# YBR241C Probable metabolite transport protein YBR241C in Saccharomyces cerevisiae

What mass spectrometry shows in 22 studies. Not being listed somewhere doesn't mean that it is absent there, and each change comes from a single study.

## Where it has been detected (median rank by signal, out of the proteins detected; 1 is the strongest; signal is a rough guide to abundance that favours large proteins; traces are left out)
* meiotic cells	rank 1800 of 2600 (1 study)
* cultured cells	rank 2300 of 3900 (13 studies, middle half 1500 to 2600)

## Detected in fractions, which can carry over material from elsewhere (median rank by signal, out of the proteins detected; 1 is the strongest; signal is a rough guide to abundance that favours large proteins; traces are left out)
* cultured cells, vacuolar membrane	rank 470 of 2600 (1 study)

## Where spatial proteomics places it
* vacuole	yeast cells

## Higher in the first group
* Saccharomyces cerevisiae cells grown in synthetic complete glucose medium | ups1Δ vs wild type | 1.8x (n=4)
* Saccharomyces cerevisiae BY4741 cells | 2 h glycerol at 37°C vs glucose, wild type | 2.4x (n=4)
* Saccharomyces cerevisiae cells | ethanol vs glucose as carbon source, wild type | 2.4x (n=4)
* whole cells of Saccharomyces cerevisiae strain BY4741 | oleate vs glucose as carbon source | 1.6x (n=4)

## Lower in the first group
* Saccharomyces cerevisiae cells | 2 h recovery vs YPE growth, wild type | 2.2x (n=3)
* Saccharomyces cerevisiae W303-derived yeast cells | atg13 pho81 double deletion vs wild type, both under phosphate starvation | 1.7x (n=3)
* Saccharomyces cerevisiae W303-derived yeast cells | atg13 pho81 double deletion vs wild type, both under nitrogen starvation | quantified only in WT N-starved (n=3)
* clarified lysate of Saccharomyces cerevisiae BY4742 cells from log-phase culture | desiccated and rehydrated soluble fraction vs total lysate | quantified only in total lysate (n=3)